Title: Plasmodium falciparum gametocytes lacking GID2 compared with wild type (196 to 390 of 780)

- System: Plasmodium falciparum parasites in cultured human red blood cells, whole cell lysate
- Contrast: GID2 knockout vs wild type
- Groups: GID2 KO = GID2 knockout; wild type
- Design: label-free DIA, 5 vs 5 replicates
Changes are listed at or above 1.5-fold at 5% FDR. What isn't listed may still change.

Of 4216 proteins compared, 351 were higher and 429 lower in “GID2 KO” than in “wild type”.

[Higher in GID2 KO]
- PF3D7_0410800 Asparagine-rich protein  2.1-fold, 5/5 agree, q=7e-08
- PF3D7_1475900 KELT protein  2.1-fold, 5/5 agree, q=0.009
- PF3D7_0627700 Transportin  2-fold, 5/5 agree, q=2e-06
- PF3D7_1015000 FAD synthetase, putative  2-fold, 5/5 agree, q=5e-06
- PF3D7_0828000 RHOMBOID-like protein  2-fold, 5/5 agree, q=0.001
- PF3D7_1422400 Nrap protein domain-containing protein  2-fold, 5/5 agree, q=9e-07
- PF3D7_1343700 Kelch protein K13  2-fold, 5/5 agree, q=9e-08
- PF3D7_0909500 Subpellicular microtubule protein 1, putative  2-fold, 5/5 agree, q=0.001
- PF3D7_1224100 Uncharacterized protein  2-fold, 5/5 agree, q=0.001
- PF3D7_1004400 RNA-binding protein, putative  2-fold, 5/5 agree, q=6e-07
- PF3D7_1418900 ATP-dependent RNA helicase DBP4, putative  2-fold, 5/5 agree, q=0.0007
- PF3D7_1202700 AATF leucine zipper-containing domain-containing protein  2-fold, 5/5 agree, q=1e-06
- PF3D7_0513600 Deoxyribodipyrimidine photo-lyase, putative  2-fold, 5/5 agree, q=1e-07
- PF3D7_0729400 Ribosome biogenesis protein BRX1, putative  2-fold, 5/5 agree, q=7e-05
- PF3D7_1415400 Btz domain-containing protein  2-fold, 5/5 agree, q=4e-07
- PF3D7_1340000 Secreted ookinete protein, putative  2-fold, 5/5 agree, q=0.0005
- PF3D7_0303900 Phosphatidylethanolamine-binding protein, putative  2-fold, 5/5 agree, q=0.0007
- PF3D7_1443100 Uncharacterized protein  2-fold, 5/5 agree, q=1e-06
- PF3D7_1458500 Spindle assembly abnormal protein 4, putative  2-fold, 5/5 agree, q=0.0004
- PF3D7_1466700 60S ribosome subunit biogenesis protein NIP7 homolog  2-fold, 5/5 agree, q=0.0001
- DDX31 ATP-dependent DNA helicase DDX31  2-fold, 5/5 agree, q=2e-05
- PF3D7_1431300 Large subunit GTPase 1, putative  2-fold, 5/5 agree, q=0.005
- PF3D7_1435600 Uncharacterized protein  2-fold, 5/5 agree, q=5e-07
- PF3D7_1002400.1 Transformer-2 protein homolog beta, putative  2-fold, 5/5 agree, q=0.02
- PF3D7_1037500 Dynamin-like protein  2-fold, 5/5 agree, q=1e-06
- PF3D7_1419100 ATP-dependent rRNA helicase SPB4, putative  2-fold, 4/4 agree, q=0.05
- PF3D7_0606000 Uncharacterized protein  2-fold, 5/5 agree, q=0.0003
- PF3D7_1323300 N-alpha-acetyltransferase 40  2-fold, 5/5 agree, q=0.001
- PF3D7_0408300 Zinc finger Ran-binding domain-containing protein 2  2-fold, 5/5 agree, q=0.0004
- PF3D7_1407300 Pre-mRNA-splicing factor 38B, putative  2-fold, 5/5 agree, q=1e-06
- PF3D7_1472900 Dihydroorotase  2-fold, 5/5 agree, q=6e-08
- PF3D7_0111800 Eukaryotic translation initiation factor 4E, putative  2-fold, 5/5 agree, q=9e-06
- PF3D7_1242100 Uncharacterized protein  2-fold, 5/5 agree, q=0.01
- PF3D7_1455700 Asparagine-rich protein  2-fold, 5/5 agree, q=2e-06
- PF3D7_0933500 Gamma-tubulin complex component, putative  2-fold, 5/5 agree, q=1e-06
- PF3D7_0924400 Uncharacterized protein  2-fold, 5/5 agree, q=6e-06
- PF14_0444 Uncharacterized protein PF3D7_1446700  2-fold, 5/5 agree, q=1e-06
- PF3D7_0510300 Stripes inner membrane complex protein, putative  2-fold, 5/5 agree, q=0.0003
- PF3D7_0937100 Uncharacterized protein  2-fold, 5/5 agree, q=0.001
- PF3D7_0925200 Ribosomal RNA-processing protein 8  2-fold, 5/5 agree, q=4e-05
- PF3D7_1405900 RNA-binding protein, putative  2-fold, 5/5 agree, q=2e-07
- PF3D7_0803300 Mitogen-activated protein kinase organizer 1, putative  1.9-fold, 5/5 agree, q=7e-05
- PF3D7_1147800.1 Membrane associated erythrocyte binding-like protein  1.9-fold, 5/5 agree, q=0.004
- PF3D7_0611800 Uncharacterized protein  1.9-fold, 5/5 agree, q=3e-07
- PF3D7_0616000 Pyridoxal kinase  1.9-fold, 5/5 agree, q=3e-05
- PF3D7_1475200 HA2 domain-containing protein  1.9-fold, 5/5 agree, q=0.0001
- PF3D7_1142100 J domain-containing protein  1.9-fold, 5/5 agree, q=2e-07
- PF3D7_0529400.1 Uncharacterized protein  1.9-fold, 5/5 agree, q=3e-06
- PF3D7_1466800 NOC3p domain-containing protein  1.9-fold, 5/5 agree, q=6e-07
- PF3D7_1131300 Uncharacterized protein  1.9-fold, 5/5 agree, q=0.002
- PF3D7_0216500 WD repeat-containing protein  1.9-fold, 5/5 agree, q=0.009
- PF3D7_0704000 Uncharacterized protein  1.9-fold, 5/5 agree, q=2e-06
- PF3D7_0924100 Uncharacterized protein  1.9-fold, 5/5 agree, q=3e-06
- PF3D7_1411500 MI domain-containing protein  1.9-fold, 5/5 agree, q=6e-06
- PF3D7_1365000 Nuclear speckle splicing regulatory protein 1 N-terminal domain-containing protein  1.9-fold, 5/5 agree, q=3e-05
- PF3D7_1324100 Uncharacterized protein  1.9-fold, 5/5 agree, q=0.002
- PF3D7_0720100 Pre-rRNA-processing protein ESF2, putative  1.9-fold, 5/5 agree, q=0.04
- PF3D7_0303500 Spindle pole body protein, putative  1.9-fold, 5/5 agree, q=2e-06
- PF3D7_0414600 Acylated pleckstrin-homology domain-containing protein, putative  1.9-fold, 3/3 agree, q=0.003
- PF3D7_0418900 Uncharacterized protein  1.9-fold, 5/5 agree, q=0.006
- PF3D7_1337900 Uncharacterized protein  1.9-fold, 5/5 agree, q=0.002
- PF3D7_0625200 Uncharacterized protein  1.9-fold, 5/5 agree, q=0.008
- PF3D7_0308700 Uncharacterized protein  1.9-fold, 5/5 agree, q=5e-05
- PF3D7_1445800 SSD domain-containing protein  1.9-fold, 5/5 agree, q=0.0001
- PF3D7_0214400 Protein LTV1 homolog  1.9-fold, 5/5 agree, q=2e-05
- PF3D7_0612900 Nucleolar GTP-binding protein 1  1.9-fold, 5/5 agree, q=4e-07
- PF3D7_0910200 Uncharacterized protein  1.9-fold, 5/5 agree, q=0.0009
- PF3D7_1449100 CLASP domain-containing protein, putative  1.8-fold, 5/5 agree, q=2e-06
- PF3D7_0720700 Phosphoinositide-binding protein, putative  1.8-fold, 5/5 agree, q=2e-06
- PF3D7_1435700.2 Ataxin-2 like protein, putative  1.8-fold, 3/3 agree, q=0.01
- PF3D7_0307600 Uncharacterized protein  1.8-fold, 5/5 agree, q=0.04
- PF3D7_1015400 RMI1_N domain-containing protein  1.8-fold, 5/5 agree, q=3e-05
- PF3D7_0825700 Crystalloid-specific PH domain-containing protein, putative  1.8-fold, 4/4 agree, q=0.03
- PF3D7_0506800 Transcription factor 25, putative  1.8-fold, 5/5 agree, q=3e-06
- ORF51 ORF51 protein  1.8-fold, 4/4 agree, q=0.03
- PF3D7_0728700 Alpha/beta hydrolase, putative  1.8-fold, 5/5 agree, q=0.002
- PF3D7_0315000 Zinc finger protein, putative  1.8-fold, 5/5 agree, q=0.002
- PF3D7_0218200 SUZ domain-containing protein, putative  1.8-fold, 5/5 agree, q=4e-06
- PF3D7_1033200 Early transcribed membrane protein 10.2  1.8-fold, 5/5 agree, q=5e-05
- PF3D7_1210400 General transcription factor 3C polypeptide 5, putative  1.8-fold, 5/5 agree, q=6e-05
- PF3D7_0911200 Uncharacterized protein  1.8-fold, 5/5 agree, q=1e-05
- PF3D7_0926500 Tetratricopeptide repeat protein, putative  1.8-fold, 5/5 agree, q=1e-06
- PF3D7_1331500 CCAAT-box DNA binding protein subunit B  1.8-fold, 5/5 agree, q=0.004
- PF3D7_1418100 Liver specific protein 1, putative  1.8-fold, 5/5 agree, q=0.04
- PF3D7_0322200 Uncharacterized protein  1.8-fold, 5/5 agree, q=1e-05
- PF3D7_1107400 DNA repair protein RAD51 homolog  1.8-fold, 5/5 agree, q=1e-05
- PF3D7_1014100 Merozoite surface protein MSA180  1.8-fold, 5/5 agree, q=1e-05
- PF3D7_0826200 Alpha/beta hydrolase, putative  1.8-fold, 5/5 agree, q=3e-05
- PF3D7_1324000 Asparagine synthase  1.8-fold, 5/5 agree, q=0.02
- PF3D7_0609300 Uncharacterized protein  1.8-fold, 5/5 agree, q=7e-06
- PF3D7_0416000 RNA-binding protein, putative  1.8-fold, 5/5 agree, q=5e-06
- PF3D7_0827400 Uncharacterized protein  1.8-fold, 5/5 agree, q=0.0001
- PF3D7_1435200 Uncharacterized protein  1.8-fold, 5/5 agree, q=0.009
- PF3D7_0924600 Uncharacterized protein  1.8-fold, 5/5 agree, q=4e-06
- PF3D7_0620400 Merozoite surface protein 10  1.8-fold, 5/5 agree, q=0.0005
- PF3D7_0315600 Zinc finger protein, putative  1.8-fold, 5/5 agree, q=3e-06
- PF3D7_0113200 Uncharacterized protein  1.8-fold, 5/5 agree, q=0.001

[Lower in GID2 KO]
- PF3D7_0411900 DNA polymerase  3-fold, 5/5 agree, q=1e-09
- PF3D7_1130800 Armadillo repeat protein PF16, putative  3-fold, 5/5 agree, q=7e-05
- PF3D7_0917500 J domain-containing protein  3-fold, 5/5 agree, q=3e-08
- PF3D7_0319800 Uncharacterized protein  3-fold, 5/5 agree, q=5e-05
- PF3D7_1453100 Dynactin subunit 4, putative  2.9-fold, 5/5 agree, q=1e-05
- PF3D7_1127700 Uncharacterized protein  2.9-fold, 5/5 agree, q=1e-05
- PF3D7_1465800 Dynein beta chain, putative  2.9-fold, 4/4 agree, q=3e-05
- PF3D7_0605300 Aurora kinase  2.9-fold, 5/5 agree, q=1e-06
- PF3D7_0210200 Uncharacterized protein PF3D7_0210200  2.9-fold, 5/5 agree, q=6e-08
- PF3D7_1347000 WD repeat-containing protein 92, putative  2.8-fold, 3/3 agree, q=1e-05
- PF3D7_0825900 Uncharacterized protein  2.8-fold, 5/5 agree, q=5e-08
- PF3D7_1020200 Uncharacterized protein  2.8-fold, 3/3 agree, q=0.05
- PF3D7_0109000 Photosensitized INA-labeled protein PHIL1  2.8-fold, 5/5 agree, q=5e-06
- PF3D7_0915200 Ribonuclease H2 subunit C, putative  2.8-fold, 5/5 agree, q=0.0003
- PF3D7_1367200 CLAMP domain-containing protein, putative  2.7-fold, 3/3 agree, q=0.0002
- PF3D7_1413000 Myb-like domain-containing protein  2.7-fold, 5/5 agree, q=2e-07
- MAL7P1.162 Dynein heavy chain-like protein 1  2.7-fold, 5/5 agree, q=8e-10
- PF3D7_1112600 ATPase, putative  2.7-fold, 3/3 agree, q=0.0006
- PF3D7_1340500 DIX domain-containing protein  2.6-fold, 5/5 agree, q=2e-06
- PF3D7_0303700 Dihydrolipoamide acetyltransferase component of pyruvate dehydrogenase complex  2.6-fold, 5/5 agree, q=7e-08
- PF3D7_1238400 Uncharacterized protein  2.6-fold, 5/5 agree, q=1e-07
- PF3D7_0604900 Uncharacterized protein  2.6-fold, 5/5 agree, q=2e-05
- PF3D7_1301900 Uncharacterized protein  2.6-fold, 2/2 agree, q=0.0007
- PF3D7_0927500 Dynein light chain, putative  2.6-fold, 2/2 agree, q=0.005
- PF3D7_1238200 ADF-H domain-containing protein  2.6-fold, 5/5 agree, q=3e-05
- PF3D7_0203600 Uncharacterized protein  2.6-fold, 4/4 agree, q=0.0006
- PCNA1 Proliferating cell nuclear antigen 1  2.6-fold, 5/5 agree, q=1e-06
- PF3D7_1110800 Calmodulin binding protein  2.6-fold, 3/3 agree, q=0.001
- PF3D7_1021200 Uncharacterized protein  2.6-fold, 5/5 agree, q=5e-06
- PF3D7_0322600 G domain-containing protein  2.6-fold, 5/5 agree, q=5e-06
- PF3D7_0514000 Tubulin--tyrosine ligase-like protein 9  2.6-fold, 5/5 agree, q=1e-06
- PF3D7_0530000 Uncharacterized protein  2.5-fold, 5/5 agree, q=0.005
- PF3D7_1014800 EF-hand domain-containing protein  2.5-fold, 4/4 agree, q=8e-05
- PF3D7_0818700 DNA helicase, putative  2.5-fold, 5/5 agree, q=2e-07
- PF3D7_1338400 SprT-like domain-containing protein, putative  2.5-fold, 3/3 agree, q=0.03
- PF3D7_1011500 Uncharacterized protein  2.5-fold, 5/5 agree, q=0.0006
- PF3D7_0608600 Uncharacterized protein  2.5-fold, 5/5 agree, q=8e-06
- PF3D7_0415200 Uncharacterized protein  2.5-fold, 2/2 agree, q=0.0004
- PF3D7_0724400 Mitochondrial import inner membrane translocase subunit TIM14, putative  2.4-fold, 5/5 agree, q=2e-05
- PF3D7_1416000 Uncharacterized protein  2.4-fold, 5/5 agree, q=0.0002
- PF3D7_1346000 Dynactin subunit 2, putative  2.4-fold, 5/5 agree, q=7e-08
- MAL13P1.96 Structural maintenance of chromosomes protein 2  2.4-fold, 5/5 agree, q=1e-07
- PF3D7_1456500 SCD domain-containing protein  2.4-fold, 5/5 agree, q=1e-08
- PF3D7_1031000 Ookinete surface protein P25  2.4-fold, 5/5 agree, q=4e-06
- PF3D7_1463300 DNA polymerase alpha subunit B  2.4-fold, 5/5 agree, q=7e-08
- PF3D7_1304100 DNA ligase  2.4-fold, 5/5 agree, q=2e-06
- PF3D7_0417600 Uncharacterized protein  2.4-fold, 5/5 agree, q=2e-05
- PF3D7_1020100 Dynein light chain roadblock  2.4-fold, 5/5 agree, q=8e-06
- PF3D7_0910900 DNA primase large subunit  2.4-fold, 5/5 agree, q=1e-07
- PF3D7_1359700 Uncharacterized protein  2.4-fold, 5/5 agree, q=1e-05
- PF3D7_0517500 UTP--glucose-1-phosphate uridylyltransferase, putative  2.4-fold, 3/3 agree, q=0.02
- PF3D7_1017000 DNA polymerase  2.4-fold, 5/5 agree, q=7e-08
- PF3D7_0819800 TPR_REGION domain-containing protein  2.4-fold, 5/5 agree, q=0.0001
- PF3D7_0213600 Uncharacterized protein  2.4-fold, 4/4 agree, q=8e-05
- PF3D7_0910700 Actin-like protein, putative  2.4-fold, 5/5 agree, q=1e-06
- PF3D7_0723500 Dynactin subunit 5, putative  2.3-fold, 5/5 agree, q=0.0002
- PF3D7_0509100 Structural maintenance of chromosomes protein 4  2.3-fold, 5/5 agree, q=2e-07
- PF3D7_0822400 Uncharacterized protein  2.3-fold, 2/2 agree, q=0.0002
- PF3D7_1111600 Endonuclease/exonuclease/phosphatase family protein, putative  2.3-fold, 5/5 agree, q=0.003
- PF3D7_1218800 Secreted ookinete protein, putative  2.3-fold, 5/5 agree, q=5e-07
- PF3D7_1227500 Protein SOC2, putative  2.3-fold, 5/5 agree, q=9e-07
- PF3D7_1117800 DNA mismatch repair protein MLH  2.3-fold, 5/5 agree, q=1e-05
- PF3D7_1437200 Ribonucleoside-diphosphate reductase  2.3-fold, 5/5 agree, q=5e-08
- PF3D7_1322300 BRCT domain-containing protein  2.3-fold, 5/5 agree, q=8e-08
- PF3D7_1312600 2-oxoisovalerate dehydrogenase subunit alpha  2.3-fold, 5/5 agree, q=2e-07
- PF14_0366 DNA primase small subunit  2.3-fold, 5/5 agree, q=1e-07
- PF3D7_1113900 Mitogen-activated protein kinase  2.3-fold, 5/5 agree, q=1e-06
- PF3D7_0626500 Uncharacterized protein  2.3-fold, 5/5 agree, q=1e-06
- CDPK2 Calcium-dependent protein kinase 2  2.3-fold, 5/5 agree, q=3e-05
- PF3D7_0219100 Saccharopine dehydrogenase, putative  2.3-fold, 5/5 agree, q=5e-06
- PF3D7_1311100 Meiosis-specific nuclear structural protein 1  2.3-fold, 5/5 agree, q=2e-05
- PF3D7_1344900 Uncharacterized protein  2.3-fold, 5/5 agree, q=8e-05
- PF3D7_1430500 Arp2/3 complex 34 kDa subunit  2.2-fold, 5/5 agree, q=6e-05
- PF3D7_1345400 Uncharacterized protein  2.2-fold, 5/5 agree, q=9e-06
- PF3D7_0714400 Calmodulin, putative  2.2-fold, 4/4 agree, q=0.001
- PF3D7_1242400 GAS8-like protein, putative  2.2-fold, 5/5 agree, q=4e-05
- PF3D7_0505500 DNA mismatch repair protein  2.2-fold, 5/5 agree, q=1e-06
- PF3D7_0926300 Protein kinase, putative  2.2-fold, 5/5 agree, q=4e-05
- PF3D7_0513000 Uncharacterized protein  2.2-fold, 5/5 agree, q=1e-05
- PF3D7_1420900 Mannose-1-phosphate guanyltransferase, putative  2.2-fold, 2/2 agree, q=0.02
- PF3D7_1108500 Succinate--CoA ligase  2.2-fold, 5/5 agree, q=2e-06
- PF3D7_1426500 ABC transporter G family member 2  2.2-fold, 5/5 agree, q=8e-07
- PF3D7_0318900 DUF1682 domain-containing protein  2.2-fold, 5/5 agree, q=2e-06
- PF3D7_1242900 Mitochondrial import inner membrane translocase subunit TIM13, putative  2.2-fold, 4/4 agree, q=0.0006
- PF3D7_1215000 Thioredoxin peroxidase 2  2.1-fold, 5/5 agree, q=2e-06
- PF3D7_0822500 Dynein light chain 1  2.1-fold, 5/5 agree, q=2e-06
- PF3D7_1431600 Succinate--CoA ligase  2.1-fold, 5/5 agree, q=8e-06
- PF3D7_0311400 Kinase-related protein PKRP, putative  2.1-fold, 5/5 agree, q=1e-06
- PF3D7_1017900 26S proteasome regulatory subunit p55, putative  2.1-fold, 5/5 agree, q=2e-07
- PF3D7_0906400 Dynein intermediate light chain, putative  2.1-fold, 5/5 agree, q=2e-08
- PF3D7_0614600 Uncharacterized protein  2.1-fold, 5/5 agree, q=0.0007
- PF3D7_0315300 Uncharacterized protein  2.1-fold, 4/4 agree, q=0.0002
- PF3D7_0930200 Leucine-rich repeat protein  2.1-fold, 4/4 agree, q=0.002
- PF3D7_1020300 Cytoplasmic dynein intermediate chain, putative  2.1-fold, 5/5 agree, q=1e-05
- PF3D7_1241700 Replication factor C subunit 4, putative  2.1-fold, 5/5 agree, q=1e-06
- PF3D7_0806200 Dpy-19-like C-mannosyltransferase, putative  2.1-fold, 5/5 agree, q=4e-07
- PF3D7_0528500 F-actin-capping protein subunit alpha  2.1-fold, 5/5 agree, q=5e-05
- PF3D7_0622100 Uncharacterized protein  2.1-fold, 5/5 agree, q=4e-05